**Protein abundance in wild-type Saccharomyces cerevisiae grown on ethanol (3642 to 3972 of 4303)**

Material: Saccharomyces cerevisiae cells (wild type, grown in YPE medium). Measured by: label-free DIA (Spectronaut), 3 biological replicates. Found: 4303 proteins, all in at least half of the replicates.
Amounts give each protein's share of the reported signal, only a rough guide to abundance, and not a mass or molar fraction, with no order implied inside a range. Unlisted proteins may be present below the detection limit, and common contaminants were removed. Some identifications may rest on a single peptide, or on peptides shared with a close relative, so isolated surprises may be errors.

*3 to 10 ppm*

| gene | name |
| --- | --- |
| AAC1 | ADP,ATP carrier protein 1 |
| AAH1 | Adenine deaminase |
| AGP2 | General amino acid permease AGP2 |
| AIM22 | Putative lipoate-protein ligase A |
| AIM25 | Altered inheritance rate of mitochondria protein 25 |
| AKR2 | Probable palmitoyltransferase AKR2 |
| ALG14 | UDP-N-acetylglucosamine transferase subunit ALG14 |
| ALG8 | Dolichyl pyrophosphate Glc1Man9GlcNAc2 alpha-1,3-glucosyltransferase |
| ALP1 | Basic amino-acid permease |
| ALY1 | Arrestin-related trafficking adapter 6 |
| ANB1 | Eukaryotic translation initiation factor 5A-2 |
| ARG3 | Ornithine carbamoyltransferase |
| ASI3 | Probable ERAD-associated E3 ubiquitin-protein ligase ASI1 |
| ASK10 | Activator of SKN7 protein 10 |
| ATE1 | Arginyl-tRNA--protein transferase 1 |
| ATG11 | Autophagy-related protein 11 |
| ATG19 | Autophagy-related protein 19 |
| ATG2 | Autophagy-related protein 2 |
| ATG29 | Autophagy-related protein 29 |
| ATG31 | Autophagy-related protein 31 |
| ATG34 | Autophagy-related protein 34 |
| ATG40 | Autophagy-related protein 40 |
| ATG5 | Autophagy protein 5 |
| ATG7 | Ubiquitin-like modifier-activating enzyme ATG7 |
| ATP25 | ATPase synthesis protein 25, mitochondrial |
| AVO1 | Target of rapamycin complex 2 subunit AVO1 |
| AVO2 | Target of rapamycin complex 2 subunit AVO2 |
| AXL1 | Putative protease AXL1 |
| AXL2 | Axial budding pattern protein 2 |
| BBP1 | Spindle pole component BBP1 |
| BIK1 | Nuclear fusion protein BIK1 |
| BIO2 | Biotin synthase, mitochondrial |
| BMT5 | 25S rRNA (uridine(2634)-N(3))-methyltransferase |
| BRF1 | Transcription factor IIIB 70 kDa subunit |
| BRL1 | Nucleus export protein BRL1 |
| BRN1 | Condensin complex subunit 2 |
| BUB3 | Spindle assembly checkpoint protein BUB3 |
| BUD16 | Putative pyridoxal kinase BUD16 |
| BUD31 | Pre-mRNA-splicing factor BUD31 |
| BUD7 | Bud site selection protein 7 |
| CAX4 | Dolichyldiphosphatase |
| CCE1 | Cruciform cutting endonuclease 1, mitochondrial |
| CDC23 | Anaphase-promoting complex subunit CDC23 |
| CDC45 | Cell division control protein 45 |
| CDC5 | Cell cycle serine/threonine-protein kinase CDC5/MSD2 |
| CEF1 | Pre-mRNA-splicing factor CEF1 |
| CFD1 | Cytosolic Fe-S cluster assembly factor CFD1 |
| CIA1 | Cytosolic iron-sulfur protein assembly protein 1 |
| CIN2 | Tubulin-specific chaperone C |
| CIN8 | Kinesin-like protein CIN8 |
| COG5 | Conserved oligomeric Golgi complex subunit 5 |
| COS9 | Protein COS9 |
| CPA1 | Carbamoyl phosphate synthase arginine-specific small chain |
| CPR8 | Peptidyl-prolyl cis-trans isomerase CYP8 |
| CRM2 | Homeostatic regulator of DAG |
| CSM3 | Chromosome segregation in meiosis protein 3 |
| CST26 | 2-acyl-1-lysophosphatidylinositol acyltransferase |
| CTF18 | Chromosome transmission fidelity protein 18 |
| CUL3 | Cullin-3 |
| CUZ1 | CDC48-associated ubiquitin-like/zinc finger protein 1 |
| CYK3 | Cytokinesis protein 3 |
| DAD1 | DASH complex subunit DAD1 |
| DAL81 | Transcriptional activator protein DAL81 |
| DAT1 | Oligo(A)/oligo(T)-binding protein |
| DBR1 | Lariat debranching enzyme |
| DNF3 | Probable phospholipid-transporting ATPase DNF3 |
| DOT6 | Transcriptional regulatory protein DOT6 |
| DRN1 | CWF19-like protein DRN1 |
| DSF1/MAN2 | Mannitol dehydrogenase DSF1 |
| DUG3 | Probable glutamine amidotransferase DUG3 |
| EAF7 | Chromatin modification-related protein EAF7 |
| EAR1 | Protein EAR1 |
| EBS1 | Nonsense-mediated mRNA decay factor EBS1 |
| ECM30 | Protein ECM30 |
| ELG1 | Telomere length regulation protein ELG1 |
| EMC6 | ER membrane protein complex subunit 6 |
| EOS1 | N-glycosylation protein EOS1 |
| EPL1 | Enhancer of polycomb-like protein 1 |
| ERP6 | Protein ERP6 |
| ESA1 | Histone acetyltransferase ESA1 |
| ESC2 | Protein ESC2 |
| EXO70 | Exocyst complex component EXO70 |
| EXP1 | ER export of PMA1 protein 1 |
| FAF1 | Protein FAF1 |
| FAP1 | FKBP12-associated protein 1 |
| FAR10 | Factor arrest protein 10 |
| FAR7 | Factor arrest protein 7 |
| FAU1 | 5-formyltetrahydrofolate cyclo-ligase |
| FEX1/FEX2 | Fluoride export protein 1 |
| FKH2 | Fork head protein homolog 2 |
| FLC1 | Flavin carrier protein 1 |
| FMO1 | Thiol-specific monooxygenase |
| FMP30 | N-acyl-phosphatidylethanolamine-hydrolyzing phospholipase D, mitochondrial |
| FMP32 | Protein FMP32, mitochondrial |
| FOB1 | DNA replication fork-blocking protein FOB1 |
| FPS1 | Glycerol uptake/efflux facilitator protein |
| FRE6 | Ferric reductase transmembrane component 6 |
| FSH2 | Family of serine hydrolases 2 |
| FUI1 | Uridine permease |
| GAB1 | GPI transamidase component GAB1 |
| GAP1 | General amino-acid permease GAP1 |
| GDT1 | Divalent cation/proton antiporter GDT1 |
| GEP3 | Genetic interactor of prohibitins 3, mitochondrial |
| GIP4 | GLC7-interacting protein 4 |
| GIS4 | Protein GIS4 |
| GOT1 | Protein transport protein GOT1 |
| GRR1 | SCF E3 ubiquitin ligase complex F-box protein GRR1 |
| HFI1 | SAGA complex subunit HFI1 |
| HIR1 | Protein HIR1 |
| HOR7 | Protein HOR7 |
| HSL7 | Protein arginine N-methyltransferase HSL7 |
| HST1 | NAD-dependent protein deacetylase HST1 |
| HUA2 | Protein HUA2 |
| HUL5 | E3 ubiquitin-protein ligase HUL5 |
| ICE2 | Protein ICE2 |
| IFH1 | Protein IFH1 |
| IKS1 | Probable serine/threonine-protein kinase IKS1 |
| IML1 | Vacuolar membrane-associated protein IML1 |
| INO4 | Protein INO4 |
| INP51 | Phosphatidylinositol 4,5-bisphosphate 5-phosphatase INP51 |
| IRC20 | Uncharacterized ATP-dependent helicase IRC20 |
| IRC25 | Proteasome chaperone 3 |
| IST3 | U2 snRNP component IST3 |
| JHD2 | Histone demethylase JHD2 |
| JJJ1 | J protein JJJ1 |
| KIN4 | Serine/threonine-protein kinase KIN4 |
| KRE28 | Outer kinetochore KNL1 complex subunit KRE28 |
| KTR5 | Probable mannosyltransferase KTR5 |
| LDB7 | Chromatin structure-remodeling complex protein RSC14 |
| LEU3 | Regulatory protein LEU3 |
| LGE1 | Transcriptional regulatory protein LGE1 |
| LRG1 | Rho-GTPase-activating protein LRG1 |
| LST7 | Protein LST7 |
| MAG1 | DNA-3-methyladenine glycosylase |
| MAK10 | N-alpha-acetyltransferase 35, NatC auxiliary subunit |
| MAL32/MAL12 | Alpha-glucosidase MAL32 |
| MED7 | Mediator of RNA polymerase II transcription subunit 7 |
| MEP2 | Ammonium transporter MEP2 |
| MIT1 | Transcriptional regulator MIT1 |
| MKK1 | MAP kinase kinase MKK1/SSP32 |
| MMS1 | E3 ubiquitin-protein ligase linker protein MMS1 |
| MNL2 | Putative endoplasmic reticulum mannosidase MNL2 |
| MPA43 | Protein MPA43 |
| MPE1 | Protein MPE1 |
| MPS3 | Spindle pole body assembly component MPS3 |
| MPT5 | Suppressor protein MPT5 |
| MRE11 | Double-strand break repair protein MRE11 |
| MRP20 | Large ribosomal subunit protein uL23m |
| MSE1 | Glutamate--tRNA ligase, mitochondrial |
| MSN2 | Zinc finger protein MSN2 |
| MSR1 | Arginine--tRNA ligase, mitochondrial |
| MSS18 | Protein MSS18 |
| MSS2 | Protein MSS2, mitochondrial |
| MSS4 | Phosphatidylinositol 4-phosphate 5-kinase MSS4 |
| MTC4 | Maintenance of telomere capping protein 4 |
| MTG2 | GTPase MTG2, mitochondrial |
| MTW1 | Kinetochore-associated protein MTW1 |
| MUM2 | Protein MUM2 |
| MUP1 | High-affinity methionine permease |
| NAF1 | H/ACA ribonucleoprotein complex non-core subunit NAF1 |
| NCS6 | Cytoplasmic tRNA 2-thiolation protein 1 |
| NMD4 | Nonsense-mediated decay protein 4 |
| NNF2 | Protein NNF2 |
| NTR2 | Pre-mRNA-splicing factor NTR2 |
| OCA5 | Oxidant-induced cell-cycle arrest protein 5 |
| OPI1 | Transcriptional repressor OPI1 |
| OPY2 | Protein OPY2 |
| ORC5 | Origin recognition complex subunit 5 |
| OYE3 | NADPH dehydrogenase 3 |
| PAC1 | Nuclear distribution protein PAC1 |
| PBP2 | PAB1-binding protein 2 |
| PCL8 | PHO85 cyclin-8 |
| PDC2 | Protein PDC2 |
| PET122 | Protein PET122, mitochondrial |
| PET494 | COX3 mRNA-specific translational activator PET494 |
| PEX17 | Peroxisomal membrane protein PEX17 |
| PEX31 | Peroxisomal membrane protein PEX31 |
| PEX5 | Peroxisomal targeting signal receptor |
| PEX7 | Peroxisomal targeting signal 2 receptor |
| PHO23 | Transcriptional regulatory protein PHO23 |
| PHO87 | Inorganic phosphate transporter PHO87 |
| PIN2 | [PSI+] induction protein 2 |
| PKR1 | V-type ATPase assembly factor PKR1 |
| POP7 | Ribonucleases P/MRP protein subunit POP7 |
| PPG1 | Serine/threonine-protein phosphatase PP2A-like PPG1 |
| PRP21 | Pre-mRNA-splicing factor PRP21 |
| PRP31 | Pre-mRNA-processing factor 31 |
| PRP46 | Pre-mRNA-splicing factor PRP46 |
| PRP9 | Pre-mRNA-splicing factor PRP9 |
| PSD2 | Phosphatidylserine decarboxylase proenzyme 2 |
| PSY4 | Serine/threonine-protein phosphatase 4 regulatory subunit 2 |
| QDR3 | Quinidine resistance protein 3 |
| RAD17 | DNA damage checkpoint control protein RAD17 |
| RAD18 | Postreplication repair E3 ubiquitin-protein ligase RAD18 |
| RAD5 | DNA repair protein RAD5 |
| RBS1 | RNA-binding suppressor of PAS kinase protein 1 |
| RCR1 | Protein RCR1 |
| RFM1 | Repression factor of MSEs protein 1 |
| RFX1 | RFX-like DNA-binding protein RFX1 |
| RGA1 | Rho-type GTPase-activating protein 1 |
| RIC1 | Guanine nucleotide exchange factor subunit RIC1 |
| RIF1 | Telomere length regulator protein RIF1 |
| RIM15 | Serine/threonine-protein kinase RIM15 |
| RME1 | Zinc finger protein RME1 |
| RNR3 | Ribonucleoside-diphosphate reductase large chain 2 |
| ROM2 | RHO1 GDP-GTP exchange protein 2 |
| ROX1 | Repressor ROX1 |
| RPR2 | Ribonuclease P protein subunit RPR2 |
| RRT2 | Diphthine methyltransferase |
| RSA1 | Ribosome assembly 1 protein |
| RSB1 | Sphingoid long-chain base transporter RSB1 |
| RSM22 | Ribosome assembly protein RSM22, mitochondrial |
| RTK1 | Probable serine/threonine-protein kinase RTK1 |
| RTP1 | RNA polymerase II assembly factor RTP1 |
| RTT101 | Cullin-8 |
| SAD1 | Pre-mRNA-splicing factor SAD1 |
| SAT4 | Serine/threonine-protein kinase HAL4/SAT4 |
| SBE2 | Protein SBE2 |
| SCC4 | MAU2 chromatid cohesion factor homolog |
| SCS3 | Acyl-coenzyme A diphosphatase SCS3 |
| SDT1 | Suppressor of disruption of TFIIS |
| SEG2 | Eisosome protein SEG2 |
| SET1 | Histone-lysine N-methyltransferase, H3 lysine-4 specific |
| SET2 | Histone-lysine N-methyltransferase, H3 lysine-36 specific |
| SFP1 | Transcription factor SFP1 |
| SHQ1 | Protein SHQ1 |
| SIP1 | SNF1 protein kinase subunit beta-1 |
| SKP2 | F-box protein SKP2 |
| SLM3 | Mitochondrial tRNA-specific 2-thiouridylase 1 |
| SLN1 | Osmosensing histidine protein kinase SLN1 |
| SLO1 | SCOCO-like protein 1 |
| SMC5 | Structural maintenance of chromosomes protein 5 |
| SNF11 | Transcription regulatory protein SNF11 |
| SNF6 | Transcription regulatory protein SNF6 |
| SNF8 | Vacuolar-sorting protein SNF8 |
| SNP1 | U1 small nuclear ribonucleoprotein 70 kDa homolog |
| SNU66 | 66 kDa U4/U6.U5 small nuclear ribonucleoprotein component |
| SNX41 | Sorting nexin-41 |
| SPC105 | Outer kinetochore KNL1 complex subunit SPC105 |
| SPC34 | DASH complex subunit SPC34 |
| SPC72 | Gamma tubulin complex adapter SPC72 |
| SPC97 | Spindle pole body component SPC97 |
| SPC98 | Spindle pole body component SPC98 |
| SPE1 | Ornithine decarboxylase |
| SPP1 | COMPASS component SPP1 |
| SPP2 | Pre-mRNA-splicing factor SPP2 |
| SPP381 | Pre-mRNA-splicing factor SPP381 |
| SPP41 | Protein SPP41 |
| SPT20 | SAGA complex subunit SPT20 |
| SRF1 | Regulator of phospholipase D SRF1 |
| SSF1 | Ribosome biogenesis protein SSF1 |
| SSH4 | Protein SSH4 |
| SSK2 | MAP kinase kinase kinase SSK2 |
| SSN3 | Meiotic mRNA stability protein kinase SSN3 |
| SST2 | Protein SST2 |
| STE13 | Dipeptidyl aminopeptidase A |
| STE18 | Guanine nucleotide-binding protein subunit gamma |
| STR3 | Cystathionine beta-lyase |
| SUR1 | Mannosyl phosphorylinositol ceramide synthase SUR1 |
| SWC3 | SWR1-complex protein 3 |
| SWC5 | SWR1-complex protein 5 |
| SWR1 | Helicase SWR1 |
| SWT1 | Transcriptional protein SWT1 |
| TAD3 | tRNA-specific adenosine deaminase subunit TAD3 |
| TAF13 | Transcription initiation factor TFIID subunit 13 |
| TAF8 | Transcription initiation factor TFIID subunit 8 |
| TDA1 | Serine/threonine-protein kinase TDA1 |
| TDA11 | Topoisomerase I damage affected protein 11 |
| TEX1 | Protein TEX1 |
| TFB3 | RNA polymerase II transcription factor B subunit 3 |
| TFB4 | General transcription and DNA repair factor IIH subunit TFB4 |
| TFC6 | Transcription factor tau 91 kDa subunit |
| TGL5 | Triacylglycerol lipase 5 |
| TGS1 | Trimethylguanosine synthase |
| THI4 | Thiamine thiazole synthase |
| TNA1 | High-affinity nicotinic acid transporter |
| TOS7 | Uncharacterized membrane protein TOS7 |
| TRM13 | tRNA:m(4)X modification enzyme TRM13 |
| TRS23 | Trafficking protein particle complex subunit 23 |
| TRS65 | Trafficking protein particle complex II-specific subunit 65 |
| TUS1 | Rho1 guanine nucleotide exchange factor TUS1 |
| UBC12 | NEDD8-conjugating enzyme UBC12 |
| UBP7 | Ubiquitin carboxyl-terminal hydrolase 7 |
| UBP8 | Ubiquitin carboxyl-terminal hydrolase 8 |
| UBR2 | E3 ubiquitin-protein ligase UBR2 |
| UFO1 | Ubiquitin ligase complex F-box protein UFO1 |
| UIP5 | Protein UIP5 |
| UNG1 | Uracil-DNA glycosylase |
| USE1 | Protein transport protein USE1 |
| VAC7 | Vacuolar segregation protein 7 |
| VFA1 | VPS4-associated protein 1 |
| VID24 | GID complex substrate-recognition subunit 4 |
| VPS15 | Serine/threonine-protein kinase VPS15 |
| VPS16 | Vacuolar protein sorting-associated protein 16 |
| VPS20 | Vacuolar protein sorting-associated protein 20 |
| VPS34 | Phosphatidylinositol 3-kinase VPS34 |
| VPS36 | Vacuolar protein-sorting-associated protein 36 |
| VPS41 | Vacuolar protein sorting-associated protein 41 |
| VPS62 | Vacuolar protein sorting-associated protein 62 |
| WSC2 | Cell wall integrity and stress response component 2 |
| YAF9 | Protein AF-9 homolog |
| YBR071W | Uncharacterized protein YBR071W |
| YBR220C | Uncharacterized membrane protein YBR220C |
| YCG1 | Condensin complex subunit 3 |
| YCR061W | Uncharacterized membrane protein YCR061W |
| YDL057W | Putative uncharacterized protein YDL057W |
| YDR514C | Uncharacterized protein YDR514C |
| YGL114W | Putative oligopeptide transporter YGL114W |
| YGR067C | Zinc finger protein YGR067C |
| YIH1 | Protein IMPACT homolog |
| YJL049W | Uncharacterized protein YJL049W |
| YJL132W | Uncharacterized protein YJL132W |
| YKR078W | Uncharacterized protein YKR078W |
| YLR149C | Uncharacterized protein YLR149C |
| YLR177W | Uncharacterized protein YLR177W |
| YLR271W | Uncharacterized protein YLR271W |
| YML037C | Uncharacterized protein YML037C |
| YML119W | Uncharacterized protein YML119W |
| YMR160W | Uncharacterized protein YMR160W |
| YMR206W | Uncharacterized protein YMR206W |
| YNG2 | Chromatin modification-related protein YNG2 |
| YNR048W | Phospholipid-transporting ATPase accessory subunit CRF1 |
| YOR304C-A | Uncharacterized protein YOR304C-A |
| YPK3 | Serine/threonine-protein kinase YPK3 |
| YPL107W | UPF0651 protein YPL107W, mitochondrial |
| YPR022C | Zinc finger protein YPR022C |
| YPS7 | Aspartic proteinase yapsin-7 |
| YRF1-1/YRF1-5/YRF1-8/… | Y' element ATP-dependent helicase protein 1 copy 1 |
| YSH1 | Endoribonuclease YSH1 |
| YVC1 | Calcium channel YVC1 |
| ZDS2 | Protein ZDS2 |